## Protein content of normal mouse ileum [1-276 of 6093]

Whole ileum, the last part of the small intestine, was taken from untreated control mice in a study of a mouse model of intestinal inflammation. Tissue was lysed in SDS, digested with LysC and trypsin, and analysed by label-free mass spectrometry. The sample contains the epithelium together with the underlying connective tissue, smooth muscle and blood.

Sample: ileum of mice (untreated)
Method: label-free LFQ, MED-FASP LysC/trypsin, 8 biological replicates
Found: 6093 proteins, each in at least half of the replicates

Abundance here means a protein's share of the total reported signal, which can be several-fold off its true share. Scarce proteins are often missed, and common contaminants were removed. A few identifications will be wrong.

Actg1, Actin, cytoplasmic 2; 3%
Krt8, Keratin, type II cytoskeletal 8; 2.4%
H3c2, Histone H3.2; 1.7%
Krt19, Keratin, type I cytoskeletal 19; 1.7%
H2bc4/H2bc18/H2bc9/…, Histone H2B type 1-C/E/G; 1%
Eef1a1, Elongation factor 1-alpha 1; 0.84%
Myh9, Myosin-9; 0.77%
Hist1h2ap/Hist1h2ao/Hist1h2an/…, Histone H2A type 1-P; 0.77%
H4c1, Histone H4; 0.73%
Myh11, Myosin-11; 0.72%
Atp5f1b, ATP synthase F(1) complex catalytic subunit beta, mitochondrial; 0.65%
Alb, Albumin; 0.6%
Lgals4, Galectin-4; 0.57%
Slc25a5, ADP/ATP translocase 2; 0.54%
Hsp90ab1, Heat shock protein HSP 90-beta; 0.52%
Atp1a1, Sodium/potassium-transporting ATPase subunit alpha-1; 0.5%
Hbb-bs, Beta-globin; 0.5%
Eef2, Elongation factor 2; 0.49%
Anxa13, Annexin A13; 0.48%
P4hb, Protein disulfide-isomerase; 0.47%
H1-3, Histone H1.3; 0.44%
Myh14, Myosin-14; 0.43%
Prdx1, Peroxiredoxin-1; 0.43%
Hsp90b1, Endoplasmin; 0.43%
Hba, Hemoglobin subunit alpha; 0.43%
Atp5f1a, ATP synthase F(1) complex subunit alpha, mitochondrial; 0.42%
Tuba1b, Tubulin alpha-1B chain; 0.4%
Vil1, Villin-1; 0.4%
Hspa8, Heat shock cognate 71 kDa protein; 0.4%
Flna, Filamin-A; 0.37%
Plec, Plectin; 0.37%
Aldh1b1, Aldehyde dehydrogenase X, mitochondrial; 0.37%
Anxa2, Annexin A2; 0.36%
Cps1, Carbamoyl-phosphate synthase [ammonia], mitochondrial; 0.36%
Col6a3, Collagen alpha-3(VI) chain; 0.34%
Calr, Calreticulin; 0.34%
Cltc, Clathrin heavy chain 1; 0.34%
Tkt, Transketolase; 0.33%
Actn4, Alpha-actinin-4; 0.32%
Pdia3, Protein disulfide-isomerase A3; 0.32%
Krt20, Keratin, type I cytoskeletal 20; 0.31%
Ldha, L-lactate dehydrogenase A chain; 0.3%
Vim, Vimentin; 0.3%
Dync1h1, Cytoplasmic dynein 1 heavy chain 1; 0.29%
Atp1b1, Sodium/potassium-transporting ATPase subunit beta-1; 0.28%
Defa20, Alpha-defensin 20; 0.27%
Hspa5, Endoplasmic reticulum chaperone BiP; 0.27%
Pkm, Pyruvate kinase PKM; 0.27%
Fabp6, Gastrotropin; 0.27%
Anpep, Aminopeptidase N; 0.26%
Oat, Ornithine aminotransferase, mitochondrial; 0.26%
Sis, Sucrase-isomaltase, intestinal; 0.26%
Sptan1, Spectrin alpha chain, non-erythrocytic 1; 0.25%
Mgam, Sucrase-isomaltase, intestinal; 0.24%
Mdh2, Malate dehydrogenase, mitochondrial; 0.24%
Sptbn1, Spectrin beta chain, non-erythrocytic 1; 0.24%
Cs, Citrate synthase, mitochondrial; 0.23%
Cdh17, Cadherin-17; 0.23%
Tubb4b, Tubulin beta-4B chain; 0.23%
Ahnak, AHNAK nucleoprotein; 0.22%
Acta2, Actin, aortic smooth muscle; 0.22%
Vcp, Transitional endoplasmic reticulum ATPase; 0.21%
Rps27a, Ubiquitin-ribosomal protein eS31 fusion protein; 0.21%
Ezr, Ezrin; 0.21%
Agr2, Anterior gradient protein 2 homolog; 0.21%
Ywhaz, 14-3-3 protein zeta/delta; 0.21%
Defa22/Defa21, Alpha-defensin 22; 0.21%
Ganab, Neutral alpha-glucosidase AB; 0.21%
Tpm1, Tropomyosin 1, alpha; 0.2%
Hspd1, 60 kDa heat shock protein, mitochondrial; 0.2%
Ckmt1, Creatine kinase U-type, mitochondrial; 0.2%
Eif4a1, Eukaryotic initiation factor 4A-I; 0.2%
Rps9, Small ribosomal subunit protein uS4; 0.19%
Calm3/Calm2/Calm1, Calmodulin-3; 0.19%
Pls1, Plastin-1; 0.19%
Flnb, Filamin-B; 0.19%
Naaladl1, Aminopeptidase NAALADL1; 0.19%
Anxa4, Annexin A4; 0.18%
Hnrnpa3, Heterogeneous nuclear ribonucleoprotein A3; 0.18%
Muc2, Mucin-2; 0.18%
Myo1a, Unconventional myosin-Ia; 0.18%
Mttp, Microsomal triglyceride transfer protein large subunit; 0.18%
Rps3, Small ribosomal subunit protein uS3; 0.18%
Serpinb1a, Leukocyte elastase inhibitor A; 0.18%
Rps2, Small ribosomal subunit protein uS5; 0.17%
Hnrnpk, Heterogeneous nuclear ribonucleoprotein K; 0.17%
Krt18, Keratin, type I cytoskeletal 18; 0.17%
Igha, Ig alpha chain C region; 0.17%
Mtco2, Cytochrome c oxidase subunit 2; 0.17%
Aldoa, Fructose-bisphosphate aldolase A; 0.16%
Enpep, Glutamyl aminopeptidase; 0.16%
Canx, Calnexin; 0.16%
Hnrnpa2b1, Heterogeneous nuclear ribonucleoproteins A2/B1; 0.16%
Rpl4, Large ribosomal subunit protein uL4; 0.16%
Rpn1, Dolichyl-diphosphooligosaccharide--protein glycosyltransferase subunit 1; 0.16%
Rpl13, Large ribosomal subunit protein eL13; 0.16%
Maoa, Amine oxidase [flavin-containing] A; 0.16%
Aco2, Aconitate hydratase, mitochondrial; 0.16%
Lmna, Prelamin-A/C; 0.16%
Rps4x, Small ribosomal subunit protein eS4; 0.16%
Taldo1, Transaldolase; 0.16%
Gapdh, Glyceraldehyde-3-phosphate dehydrogenase; 0.16%
Mvp, Major vault protein; 0.16%
Hnrnpu, Heterogeneous nuclear ribonucleoprotein U; 0.16%
Eef1g, Elongation factor 1-gamma; 0.16%
Vars1, Valine--tRNA ligase; 0.16%
Cndp2, Cytosolic non-specific dipeptidase; 0.15%
Rpl3, Large ribosomal subunit protein uL3; 0.15%
Slc25a3, Solute carrier family 25 member 3; 0.15%
Uba1, Ubiquitin-like modifier-activating enzyme 1; 0.15%
Ctnna1, Catenin alpha-1; 0.15%
Aldob, Fructose-bisphosphate aldolase B; 0.15%
Eno1, Alpha-enolase; 0.15%
Rpsa, Small ribosomal subunit protein uS2; 0.15%
Col6a1, Collagen alpha-1(VI) chain; 0.14%
Gfpt1, Glutamine--fructose-6-phosphate aminotransferase [isomerizing] 1; 0.14%
Pdia4, Protein disulfide-isomerase A4; 0.14%
Hnrnpm, Heterogeneous nuclear ribonucleoprotein M; 0.14%
Tln1, Talin-1; 0.14%
Pfn1, Profilin-1; 0.14%
Rrbp1, Ribosome-binding protein 1; 0.13%
Jup, Junction plakoglobin; 0.13%
Uqcrc1, Cytochrome b-c1 complex subunit 1, mitochondrial; 0.13%
Snd1, Staphylococcal nuclease domain-containing protein 1; 0.13%
Pgd, 6-phosphogluconate dehydrogenase, decarboxylating; 0.13%
Rplp0, Large ribosomal subunit protein uL10; 0.13%
Eif3a, Eukaryotic translation initiation factor 3 subunit A; 0.13%
Dstn, Destrin; 0.13%
Ogdh, 2-oxoglutarate dehydrogenase complex component E1; 0.13%
Ctnnb1, Catenin beta-1; 0.13%
Copa, Coatomer subunit alpha; 0.13%
Hspa9, Stress-70 protein, mitochondrial; 0.13%
Crip1, Cysteine-rich protein 1; 0.13%
Rpn2, Dolichyl-diphosphooligosaccharide--protein glycosyltransferase subunit 2; 0.13%
Vcl, Vinculin; 0.12%
Iqgap1, Ras GTPase-activating-like protein IQGAP1; 0.12%
Rps3a, Small ribosomal subunit protein eS1; 0.12%
Rps5, Small ribosomal subunit protein uS7; 0.12%
Hsp90aa1, Heat shock protein HSP 90-alpha; 0.12%
Rpl8, Large ribosomal subunit protein uL2; 0.12%
Gdi2, Rab GDP dissociation inhibitor beta; 0.12%
Phb1, Prohibitin 1; 0.12%
Tpm3, Tropomyosin alpha-3 chain; 0.12%
Hmgb1, High mobility group protein B1; 0.12%
Lyz1, Lysozyme C-1; 0.12%
Gstp1/Gstp2, Glutathione S-transferase P 1; 0.12%
Hadha, Trifunctional enzyme subunit alpha, mitochondrial; 0.12%
Gm20390, Nucleoside diphosphate kinase; 0.12%
Rps18, Small ribosomal subunit protein uS13; 0.12%
Phb2, Prohibitin-2; 0.11%
Rps6, Small ribosomal subunit protein eS6; 0.11%
Gmds, GDP-mannose 4,6 dehydratase; 0.11%
Lmnb1, Lamin-B1; 0.11%
Rpl18, Large ribosomal subunit protein eL18; 0.11%
Actr3, Actin-related protein 3; 0.11%
Cct3, T-complex protein 1 subunit gamma; 0.11%
Ddost, Dolichyl-diphosphooligosaccharide--protein glycosyltransferase 48 kDa subunit; 0.11%
Dsp, Desmoplakin; 0.11%
Fasn, Fatty acid synthase; 0.11%
Tpi1, Triosephosphate isomerase; 0.11%
Cfl1, Cofilin-1; 0.11%
Ddx39b, Spliceosome RNA helicase Ddx39b; 0.11%
Uqcrc2, Cytochrome b-c1 complex subunit 2, mitochondrial; 0.11%
Hspg2, Basement membrane-specific heparan sulfate proteoglycan core protein; 0.11%
Psme1, Proteasome activator complex subunit 1; 0.11%
Ces2e, Pyrethroid hydrolase Ces2e; 0.11%
Rpl14, Large ribosomal subunit protein eL14; 0.11%
Wdr1, WD repeat-containing protein 1; 0.11%
Rpl7, Large ribosomal subunit protein uL30; 0.11%
Epcam, Epithelial cell adhesion molecule; 0.11%
Txn, Thioredoxin; 0.11%
Ncl, Nucleolin; 0.11%
Rpl6, Large ribosomal subunit protein eL6; 0.11%
Rps13, Small ribosomal subunit protein uS15; 0.11%
Rps20, Small ribosomal subunit protein uS10; 0.1%
Pabpc1, Polyadenylate-binding protein 1; 0.1%
Rpl15, Large ribosomal subunit protein eL15; 0.1%
Hyou1, Hypoxia up-regulated protein 1; 0.1%
Pgk1, Phosphoglycerate kinase 1; 0.1%
Eppk1, Epiplakin; 0.1%
Rps11, Small ribosomal subunit protein uS17; 0.1%
Des, Desmin; 0.1%
H1-5, Histone H1.5; 0.1%
Rpl7a, Large ribosomal subunit protein eL8; 0.1%
Tagln, Transgelin; 0.1%
Clca1, Calcium-activated chloride channel regulator 1; 0.1%
Lcp1, Plastin-2; 0.099%
Lgals2, Galectin-2; 0.099%
Anxa5, Annexin A5; 0.098%
Dhx9, ATP-dependent RNA helicase A; 0.098%
Aldh2, Aldehyde dehydrogenase, mitochondrial; 0.098%
Got2, Aspartate aminotransferase, mitochondrial; 0.097%
Rpl12, Large ribosomal subunit protein uL11; 0.097%
Kpnb1, Importin subunit beta-1; 0.096%
Itln1, Intelectin-1a; 0.096%
Rpl10/Rpl10l, Large ribosomal subunit protein uL16; 0.095%
Psma1, Proteasome subunit alpha type-1; 0.095%
Ctnnd1, Catenin delta-1; 0.095%
Acsl5, Long-chain-fatty-acid--CoA ligase 5; 0.094%
Cap1, Adenylyl cyclase-associated protein 1; 0.094%
Prdx4, Peroxiredoxin-4; 0.092%
Rack1, Small ribosomal subunit protein RACK1; 0.091%
Hdlbp, Vigilin; 0.09%
Mdh1, Malate dehydrogenase, cytoplasmic; 0.09%
Sdha, Succinate dehydrogenase [ubiquinone] flavoprotein subunit, mitochondrial; 0.089%
Myo1d, Unconventional myosin-Id; 0.089%
Ahcy, Adenosylhomocysteinase; 0.089%
Myl6, Myosin light polypeptide 6; 0.089%
Pdia6, Protein disulfide-isomerase A6; 0.088%
Tcp1, T-complex protein 1 subunit alpha; 0.088%
Rpl5, Large ribosomal subunit protein uL18; 0.088%
Scin, Scinderin; 0.088%
Glud1, Glutamate dehydrogenase 1, mitochondrial; 0.088%
Atp2a2, Sarcoplasmic/endoplasmic reticulum calcium ATPase 2; 0.088%
Col6a2, Collagen alpha-2(VI) chain; 0.088%
Psme2, Proteasome activator complex subunit 2; 0.088%
Sfpq, Splicing factor, proline- and glutamine-rich; 0.087%
Myo6, Unconventional myosin-VI; 0.087%
Sfn, 14-3-3 protein sigma; 0.087%
Krt7, Keratin, type II cytoskeletal 7; 0.086%
Gpi, Glucose-6-phosphate isomerase; 0.086%
Rpl13a, Large ribosomal subunit protein uL13; 0.086%
Tf, Serotransferrin; 0.086%
Pfkp, ATP-dependent 6-phosphofructokinase, platelet type; 0.085%
Lta4h, Leukotriene A-4 hydrolase; 0.085%
Cct2, T-complex protein 1 subunit beta; 0.084%
Aoc1, Diamine oxidase [copper-containing]; 0.083%
Gsto1, Glutathione S-transferase omega-1; 0.083%
Ywhae, 14-3-3 protein epsilon; 0.083%
Tubb5, Tubulin beta-5 chain; 0.083%
H2-Ab1, H-2 class II histocompatibility antigen, A beta chain; 0.083%
Rps26, Small ribosomal subunit protein eS26; 0.082%
Myo7b, Unconventional myosin-VIIb; 0.082%
Akr1a1, Aldo-keto reductase family 1 member A1; 0.082%
Cse1l, Exportin-2; 0.081%
Rps8, Small ribosomal subunit protein eS8; 0.081%
Iqgap2, Ras GTPase-activating-like protein IQGAP2; 0.081%
Actn1, Alpha-actinin-1; 0.08%
Tufm, Elongation factor Tu, mitochondrial; 0.079%
Arhgdia, Rho GDP-dissociation inhibitor 1; 0.079%
Rps16, Small ribosomal subunit protein uS9; 0.078%
Cct4, T-complex protein 1 subunit delta; 0.077%
Rpl10a, Large ribosomal subunit protein uL1; 0.077%
Ap1b1, AP-1 complex subunit beta-1; 0.077%
Tkfc, Triokinase/FMN cyclase; 0.077%
Nherf1, Na(+)/H(+) exchange regulatory cofactor NHE-RF1; 0.076%
Sec31a, Protein transport protein Sec31A; 0.076%
Uqcrq, Cytochrome b-c1 complex subunit 8; 0.076%
Vdac2, Non-selective voltage-gated ion channel VDAC2; 0.076%
Rps14, Small ribosomal subunit protein uS11; 0.076%
Arf1, ADP-ribosylation factor 1; 0.076%
Cyb5r3, NADH-cytochrome b5 reductase 3; 0.076%
Sacm1l, Phosphatidylinositol-3-phosphatase SAC1; 0.075%
Tgfbi, Transforming growth factor-beta-induced protein ig-h3; 0.075%
Hadh, Hydroxyacyl-coenzyme A dehydrogenase, mitochondrial; 0.075%
Copg1, Coatomer subunit gamma-1; 0.075%
Ddx5, Probable ATP-dependent RNA helicase DDX5; 0.075%
Gna11, Guanine nucleotide-binding protein subunit alpha-11; 0.074%
Arpc2, Actin-related protein 2/3 complex subunit 2; 0.074%
Suox, Sulfite oxidase, mitochondrial; 0.074%
Cuta, Protein CutA; 0.074%
Etfa, Electron transfer flavoprotein subunit alpha, mitochondrial; 0.073%
Aco1, Cytoplasmic aconitate hydratase; 0.073%
Eif5a, Eukaryotic translation initiation factor 5A-1; 0.073%
Ran, GTP-binding nuclear protein Ran; 0.072%
Atp5po, ATP synthase peripheral stalk subunit OSCP, mitochondrial; 0.072%
Dnpep, Aspartyl aminopeptidase; 0.072%
Tgm2, Protein-glutamine gamma-glutamyltransferase 2; 0.072%
Rps7, Small ribosomal subunit protein eS7; 0.072%
Plcb3, 1-phosphatidylinositol 4,5-bisphosphate phosphodiesterase beta-3; 0.072%
Atic, Bifunctional purine biosynthesis protein ATIC; 0.072%
Gsn, Gelsolin; 0.072%
Anxa6, Annexin A6; 0.071%
Pepd, Xaa-Pro dipeptidase; 0.071%
Myo15b, Myosin XVB; 0.071%
Ppp2r1a, Serine/threonine-protein phosphatase 2A 65 kDa regulatory subunit A alpha isoform; 0.071%

Epithelial keratins 8, 19 and 20, villin-1 and galectin-4 rank high alongside ileal and small-intestinal proteins. These include the ileal bile-acid-binding protein gastrotropin (Fabp6), the Paneth-cell alpha-defensin 20 and the brush-border enzyme aminopeptidase N. Smooth-muscle myosin-11 reflects the muscular wall, and albumin and haemoglobin come from blood in the tissue.